## Mus musculus ER degradation-enhancing alpha-mannosidase-like protein 1 (Edem1)

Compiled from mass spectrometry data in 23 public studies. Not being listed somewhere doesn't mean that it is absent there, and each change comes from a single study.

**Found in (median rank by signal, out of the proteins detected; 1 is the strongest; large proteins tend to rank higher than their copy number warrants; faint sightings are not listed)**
• pancreas: rank 3300 of 7400 (2 studies, 2800 to 3800)
• BV-2 cells: rank 4100 of 7100 (2 studies, 2900 to 5200)
• bone marrow inflammatory monocytes: rank 4000 of 6700 (1 study)
• bone marrow-derived macrophages: rank 4200 of 7000 (2 studies, 4100 to 4200)
• spinal cord macrophages: rank 4800 of 8400 (1 study)
• liver: rank 4900 of 8600 (3 studies, 3200 to 5800)
• cultured microglia: rank 4600 of 7000 (1 study)
• microglia: rank 4800 of 7400 (1 study)
• pancreatic islets: rank 5200 of 8500 (2 studies, 4800 to 5600)
• Th2 cells: rank 4900 of 7200 (1 study)
• subcutaneous adipose tissue: rank 6000 of 8700 (1 study)

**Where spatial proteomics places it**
• endoplasmic reticulum: kidney

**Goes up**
• LPS + IL-4 stimulation vs naive [primary B cells from mouse lymph nodes, activated in culture]: quantified only in LPS + IL-4 (n=3)
• CD3/CD28 activation for 24 h vs non-stimulated, empty vector [primary CD4+ T cells from mice transduced with an empty vector]: 1.9-fold (n=4)
• CD3/CD28 activation for 48 h vs non-stimulated, empty vector [primary CD4+ T cells from mice transduced with an empty vector]: 2.3-fold (n=4)
• CYLD-deficient vs wild-type, day 3 of reprogramming [mouse embryonic fibroblasts and early iPSC colonies during reprogramming with Yamanaka factors]: quantified only in KO day 3 (n=3)
• CYLD-deficient vs wild-type, day 4 of reprogramming [mouse embryonic fibroblasts and early iPSC colonies during reprogramming with Yamanaka factors]: 2.1-fold (n=3)
• CCDC134 knockout vs control sgRen [Hoxb8-immortalized myeloid progenitors from C57BL/6 mice differentiated into macrophages in culture]: 2.3-fold (n=4)
• CCl4 vs olive oil control [liver of male C57BL/6 mice]: 1.3-fold (n=3)

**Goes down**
• cycloheximide vs none, during 4.5 h anti-CD3 restimulation, wild type [in vitro activated cytotoxic T lymphocytes from mouse, maintained in IL-2]: 1.6-fold (n=4)
• NPLC0393 vs no NPLC0393, both with CCl4 [liver of male C57BL/6 mice]: 1.4-fold (n=3)
• cerulein-induced acute pancreatitis vs sham [pancreas of mice]: 1.6-fold (n=6)

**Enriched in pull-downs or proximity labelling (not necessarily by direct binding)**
• TurboID pull-down vs general negative control [TurboID streptavidin pull-downs from mouse embryonic fibroblast cells]: 2.8-fold (n=5)